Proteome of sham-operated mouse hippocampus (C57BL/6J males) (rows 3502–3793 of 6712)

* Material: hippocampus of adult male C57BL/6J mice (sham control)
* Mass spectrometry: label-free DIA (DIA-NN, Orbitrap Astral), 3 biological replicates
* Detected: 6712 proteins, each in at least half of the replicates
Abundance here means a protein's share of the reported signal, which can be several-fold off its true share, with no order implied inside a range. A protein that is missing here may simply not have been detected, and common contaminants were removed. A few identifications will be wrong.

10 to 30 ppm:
gene	protein
Acap3	Arf-GAP with coiled-coil, ANK repeat and PH domain-containing protein
Acbd3	Golgi resident protein GCP60
Adck1	AarF domain-containing protein kinase 1
Adcy8	Adenylate cyclase type 8
Adgrb3	Adhesion G protein-coupled receptor B3
Adhfe1	Hydroxyacid-oxoacid transhydrogenase, mitochondrial
Adpgk	ADP-dependent glucokinase
Afg1l	AFG1-like ATPase
Ago1	Protein argonaute-1
Ak2	Adenylate kinase 2, mitochondrial
Akt1	RAC-alpha serine/threonine-protein kinase
Akt1s1	Proline-rich AKT1 substrate 1
Aldh3b1	Aldehyde dehydrogenase family 3 member B1
Ankfy1	Rabankyrin-5
Ankrd28	Serine/threonine-protein phosphatase 6 regulatory ankyrin repeat subunit A
Ap1s2	AP-1 complex subunit sigma-2
Arfgef1	Brefeldin A-inhibited guanine nucleotide-exchange protein 1
Arg1	Arginase-1
Arhgef6	Rho guanine nucleotide exchange factor 6
Arl15	ADP-ribosylation factor-like protein 15
Armcx3	Armadillo repeat-containing X-linked protein 3
Arxes1/Arxes2	Adipocyte-related X-chromosome expressed sequence 1
As3mt	Arsenite methyltransferase
Asb6	Ankyrin repeat and SOCS box protein 6
Atg4b	Cysteine protease ATG4B
Atrx	Transcriptional regulator ATRX
Bag2	BAG family molecular chaperone regulator 2
Bcar1	Breast cancer anti-estrogen resistance protein 1
Bcl2l2	Bcl-2-like protein 2
Bid	BH3-interacting domain death agonist
Brcc3	Lys-63-specific deubiquitinase BRCC36
Bzw2	eIF5-mimic protein 1
C1qtnf4	Complement C1q tumor necrosis factor-related protein 4
C2cd4c	C2 calcium-dependent domain-containing protein 4C
Capg	Macrophage-capping protein
Carm1	Histone-arginine methyltransferase CARM1
Cbarp	Voltage-dependent calcium channel beta subunit-associated regulatory protein
Cbx5	Chromobox protein homolog 5
Ccdc136	Coiled-coil domain-containing protein 136
Ccs	Copper chaperone for superoxide dismutase
Cd38	ADP-ribosyl cyclase/cyclic ADP-ribose hydrolase 1
Cdkn2aip	CDKN2A-interacting protein
Celf3	CUGBP Elav-like family member 3
Chkb	Choline/ethanolamine kinase
Chrm1	Muscarinic acetylcholine receptor M1
Ciao3	Cytosolic iron-sulfur assembly component 3
Clpx	ATP-dependent clpX-like chaperone, mitochondrial
Cnpy4	Protein canopy homolog 4
Cog7	Conserved oligomeric Golgi complex subunit 7
Col4a2	Collagen alpha-2(IV) chain
Col6a3	von Willebrand factor A domain-containing protein 1
Commd9	COMM domain-containing protein 9
Cope	Coatomer subunit epsilon
Coq5	2-methoxy-6-polyprenyl-1,4-benzoquinol methylase, mitochondrial
Cp	Ceruloplasmin
Cpne3	Copine-3
Cps1	Carbamoyl-phosphate synthase [ammonia], mitochondrial
Crbn	Protein cereblon
Ctnnbl1	Beta-catenin-like protein 1
Ctss	Cathepsin S
Cwc15	Spliceosome-associated protein CWC15 homolog
Cwf19l1	CWF19-like protein 1
Cyp2d22	Cytochrome P450
Dab2ip	Disabled homolog 2-interacting protein
Dcaf5	DDB1- and CUL4-associated factor 5
Dcc	Netrin receptor DCC
Ddi2	Protein DDI1 homolog 2
Ddx46	Probable ATP-dependent RNA helicase DDX46
Dennd1a	DENN domain-containing protein 1A
Dennd5b	DENN domain-containing protein 5B
Dgkq	Diacylglycerol kinase theta
Dglucy	D-glutamate cyclase, mitochondrial
Dhcr7	7-dehydrocholesterol reductase
Dhfr	Dihydrofolate reductase
Dhx36	ATP-dependent DNA/RNA helicase DHX36
Dis3l2	DIS3-like exonuclease 2
Dmap1	DNA methyltransferase 1-associated protein 1
Drg1	Developmentally-regulated GTP-binding protein 1
Egfr	Epidermal growth factor receptor
Ehbp1	EH domain-binding protein 1
Eif2a	Eukaryotic translation initiation factor 2A
Eif2b1	Translation initiation factor eIF2B subunit alpha
Eif2b2	Translation initiation factor eIF2B subunit beta
Eif5b	Eukaryotic translation initiation factor 5B
Elmo1	Engulfment and cell motility protein 1
Epg5	Ectopic P granules protein 5 homolog
Erg28	Ergosterol biosynthetic protein 28 homolog
Evl	Ena/VASP-like protein
Extl2	Exostosin-like 2
Fam107a	Actin-associated protein FAM107A
Fam50a	Protein FAM50A
Fbll1	RNA 2'-O-methyltransferase FBLL1
Fhip1b	FHF complex subunit HOOK-interacting protein 1B
Fn1	Fibronectin
Fry	Protein furry homolog
Fto	Alpha-ketoglutarate-dependent dioxygenase FTO
Galnt16	Polypeptide N-acetylgalactosaminyltransferase 16
Gba2	Non-lysosomal glucosylceramidase
Gbe1	1,4-alpha-glucan-branching enzyme
Gdpgp1	GDP-D-glucose phosphorylase 1
Gldc	Glycine dehydrogenase (decarboxylating), mitochondrial
Glyr1	Cytokine-like nuclear factor N-PAC
Gnai3	Guanine nucleotide-binding protein G(i) subunit alpha-3
Gnb4	Guanine nucleotide-binding protein subunit beta-4
Gng4	Guanine nucleotide-binding protein G(I)/G(S)/G(O) subunit gamma-4
Gpr162	Probable G-protein coupled receptor 162
Gpsm1	G-protein-signaling modulator 1
Gspt2	Eukaryotic peptide chain release factor GTP-binding subunit ERF3B
Gtpbp1	GTP-binding protein 1
H1-1	Histone H1.1
Herc4	Probable E3 ubiquitin-protein ligase HERC4
Hid1	Protein HID1
Hikeshi	Protein Hikeshi
Hscb	Iron-sulfur cluster co-chaperone protein HscB
Hsdl2	Hydroxysteroid dehydrogenase-like protein 2
Ica1	Islet cell autoantigen 1
Igh	Igh protein
Ikbkb	Inhibitor of nuclear factor kappa-B kinase subunit beta
Iqcb1	IQ calmodulin-binding motif-containing protein 1
Itch	E3 ubiquitin-protein ligase Itchy
Iws1	Protein IWS1 homolog
Jph1	Junctophilin-1
Kcnc2	Voltage-gated potassium channel KCNC2
Kcnd3	A-type voltage-gated potassium channel KCND3
Kirrel3	Kin of IRRE-like protein 3
Klhl22	Kelch-like protein 22
Las1l	Ribosomal biogenesis protein LAS1L
Lgmn	Legumain
Lhpp	Phospholysine phosphohistidine inorganic pyrophosphate phosphatase
Lman2l	VIP36-like protein
Lmtk3	Serine/threonine-protein kinase LMTK3
Lrba	Lipopolysaccharide-responsive and beige-like anchor protein
Lrfn1	Leucine-rich repeat and fibronectin type III domain-containing protein 1
Lzic	Protein LZIC
Macrod2	ADP-ribose glycohydrolase MACROD2
Maged1	Melanoma-associated antigen D1
Magi3	Membrane-associated guanylate kinase, WW and PDZ domain-containing protein 3
Maip1	m-AAA protease-interacting protein 1, mitochondrial
Map3k4	Mitogen-activated protein kinase kinase kinase 4
Mark3	MAP/microtubule affinity-regulating kinase 3
Mios	GATOR2 complex protein MIOS
Mlc1	Membrane protein MLC1
Mpdu1	Mannose-P-dolichol utilization defect 1 protein
Mpv17l	Mpv17-like protein
Mrpl1	Large ribosomal subunit protein uL1m
Mrpl13	Large ribosomal subunit protein uL13m
Mrpl18	Large ribosomal subunit protein uL18m
Mrpl22	Large ribosomal subunit protein uL22m
Mrpl57	Large ribosomal subunit protein mL63
Mrps16	Small ribosomal subunit protein bS16m
Mrps2	Small ribosomal subunit protein uS2m
Mt-Cyb	Cytochrome b
Mtmr7	Phosphatidylinositol-3-phosphate phosphatase MTMR7
Mvp	Major vault protein
Naa20	N-alpha-acetyltransferase 20
Nanp	N-acylneuraminate-9-phosphatase
Ncor2	Nuclear receptor corepressor 2
Ndel1	Nuclear distribution protein nudE-like 1
Nenf	Neudesin
Nhlrc2	NHL repeat-containing protein 2
Nme7	Nucleoside diphosphate kinase homolog 7
Nrbp1	Nuclear receptor-binding protein
Nsun2	RNA cytosine C(5)-methyltransferase NSUN2
Ntan1	Protein N-terminal asparagine amidohydrolase
Ntrk2	BDNF/NT-3 growth factors receptor
Nubpl	Iron-sulfur cluster transfer protein NUBPL
Nudcd1	NudC domain-containing protein 1
Nudt16l1	Tudor-interacting repair regulator protein
Nup54	Nuclear pore complex protein Nup54
Nup98	Nuclear pore complex protein Nup98-Nup96
Otud7a	OTU domain-containing protein 7A
Parva	Alpha-parvin
Pcdhb14	Protocadherin beta-14
Pcnp	PEST proteolytic signal-containing nuclear protein
Pde12	2',5'-phosphodiesterase 12
Pds5b	Sister chromatid cohesion protein PDS5 homolog B
Pelp1	Proline-, glutamic acid- and leucine-rich protein 1
Pex14	Peroxisomal membrane protein PEX14
Pik3r1	Phosphatidylinositol 3-kinase regulatory subunit alpha
Plekhh3	Pleckstrin homology domain-containing family H member 3
Plrg1	Pleiotropic regulator 1
Pls1	Plastin-1
Pmvk	Phosphomevalonate kinase
Pnck	Calcium/calmodulin-dependent protein kinase type 1B
Poglut1	Protein O-glucosyltransferase 1
Ppp1r13b	Apoptosis-stimulating of p53 protein 1
Pptc7	Protein phosphatase PTC7 homolog
Ptar1	Protein prenyltransferase alpha subunit repeat containing 1
Ptbp1	Polypyrimidine tract-binding protein 1
Ptprf	Receptor-type tyrosine-protein phosphatase F
Q9D9H8	Mitochondrial protein C2orf69 homolog
R3hcc1	R3H and coiled-coil domain-containing protein 1
R3hdm2	R3H domain-containing protein 2
Rabgap1l	Rab GTPase-activating protein 1-like
Rabgef1	Rab5 GDP/GTP exchange factor
Ralgapa1	Ral GTPase-activating protein subunit alpha-1
Rasgrf2	Ras-specific guanine nucleotide-releasing factor 2
Rasgrp1	RAS guanyl-releasing protein 1
Rbm25	RNA-binding protein 25
Rbm39	RNA-binding protein 39
Rbx1	E3 ubiquitin-protein ligase RBX1
Retreg2	Reticulophagy regulator 2
Rgs7bp	Regulator of G-protein signaling 7-binding protein
Rims2	Regulating synaptic membrane exocytosis protein 2
Rmnd1	Required for meiotic nuclear division protein 1 homolog
Rnf25	E3 ubiquitin-protein ligase RNF25
Rp2	Protein XRP2
Rpe	Ribulose-phosphate 3-epimerase
Rprd1a	Regulation of nuclear pre-mRNA domain-containing protein 1A
Rps27l	Small ribosomal subunit protein eS27-like
Rps6ka5	Ribosomal protein S6 kinase alpha-5
Rras	Ras-related protein R-Ras
Rsrc2	Arginine/serine-rich coiled-coil protein 2
RtcA	RNA 3'-terminal phosphate cyclase
Sacs	Sacsin
Sardh	Sarcosine dehydrogenase, mitochondrial
Sars2	Serine--tRNA ligase, mitochondrial
Sash1	SAM and SH3 domain-containing protein 1
Scn3b	Sodium channel regulatory subunit beta-3
Sdf2l1	Stromal cell-derived factor 2-like protein 1
Sec16a	Protein transport protein Sec16A
Sec63	Translocation protein SEC63 homolog
Serpinb9	Leukocyte elastase inhibitor
Sestd1	SEC14 domain and spectrin repeat-containing protein 1
Sez6	Seizure protein 6
Sf3b6	Splicing factor 3B subunit 6
Sh2d5	SH2 domain-containing protein 5
Shc3	SHC-transforming protein 3
Slc12a4	Solute carrier family 12 member 4
Slc22a23	Solute carrier family 22 member 23
Slc23a2	Solute carrier family 23 member 2
Slc25a33	Solute carrier family 25 member 33
Slc29a1	Equilibrative nucleoside transporter 1
Slc30a9	Proton-coupled zinc antiporter SLC30A9, mitochondrial
Slc7a2	Cationic amino acid transporter 2
Sltm	SAFB-like transcription modulator
Smad4	Mothers against decapentaplegic homolog 4
Smap	Small acidic protein
Smarca2	SWI/SNF-related matrix-associated actin-dependent regulator of chromatin subfamily A member 2
Smarca4	SWI/SNF-related matrix-associated actin-dependent regulator of chromatin subfamily A member 4
Smarcd1	SWI/SNF-related matrix-associated actin-dependent regulator of chromatin subfamily D member 1
Smarce1	SWI/SNF-related matrix-associated actin-dependent regulator of chromatin subfamily E member 1
Sncg	Gamma-synuclein
Snrk	SNF-related serine/threonine-protein kinase
Snrpb2	U2 small nuclear ribonucleoprotein B''
Snx13	Sorting nexin-13
Spg7	Mitochondrial inner membrane m-AAA protease component paraplegin
Spock2	Testican-2
Spta1	Spectrin alpha chain, erythrocytic 1
St6galnac1	Alpha-N-acetylgalactosaminide alpha-2,6-sialyltransferase 1
Stambp	STAM-binding protein
Stoml2	Stomatin-like protein 2, mitochondrial
Strbp	Spermatid perinuclear RNA-binding protein
Sv2c	Synaptic vesicle glycoprotein 2C
Syt17	Synaptotagmin-17
Tango2	Transport and Golgi organization 2 homolog
Tbc1d13	TBC1 domain family member 13
Tbc1d9b	TBC1 domain family member 9B
Tcf25	Ribosome quality control complex subunit TCF25
Tdrkh	Tudor and KH domain-containing protein
Thbs4	Thrombospondin-4
Thsd7a	Thrombospondin type-1 domain-containing protein 7A
Tk2	Thymidine kinase 2, mitochondrial
Tmem163	Transmembrane protein 163
Tmem209	Transmembrane protein 209
Tmem70	Transmembrane protein 70, mitochondrial
Tnfaip8l3	Tumor necrosis factor alpha-induced protein 8-like protein 3
Tns3	Tensin-3
Tp53bp1	TP53-binding protein 1
Trappc11	Trafficking protein particle complex subunit 11
Trappc12	Trafficking protein particle complex subunit 12
Ttc27	Tetratricopeptide repeat protein 27
Ttl	Tubulin--tyrosine ligase
Ttn	Titin
U2surp	U2 snRNP-associated SURP motif-containing protein
Uap1	UDP-N-acetylhexosamine pyrophosphorylase
Ube4b	Ubiquitin conjugation factor E4 B
Ubr1	E3 ubiquitin-protein ligase UBR1
Ugt8	2-hydroxyacylsphingosine 1-beta-galactosyltransferase
Unc5c	Netrin receptor UNC5C
Uprt	Uracil phosphoribosyltransferase homolog
Usp4	Ubiquitin carboxyl-terminal hydrolase 4
Usp8	Ubiquitin carboxyl-terminal hydrolase 8
Vash1	Tubulinyl-Tyr carboxypeptidase 1
Vipas39	Spermatogenesis-defective protein 39 homolog
Vti1a	Vesicle transport through interaction with t-SNAREs homolog 1A
Wdr26	WD repeat-containing protein 26
Wdr45	WD repeat domain phosphoinositide-interacting protein 4
Ythdf1	YTH domain-containing family protein 1
Ythdf3	YTH domain-containing family protein 3
Zer1	Protein zer-1 homolog
Zfp638	Zinc finger protein 638